PE P-16:0_24:4

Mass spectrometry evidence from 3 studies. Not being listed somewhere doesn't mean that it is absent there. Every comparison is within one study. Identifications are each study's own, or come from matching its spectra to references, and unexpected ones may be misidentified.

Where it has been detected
U2OS cells (Homo sapiens) [1 study]
testis (Mus musculus) [1 study]
ear skin (Mus musculus) [1 study]

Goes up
Spade vs wild type at 10 weeks, in ear skin of mice at 10 weeks of age: 1.6× (n=3)
Fads2 knockout vs wild type, in testis of 8-10 week old male C57BL/6J mice: 2.1× (n=3)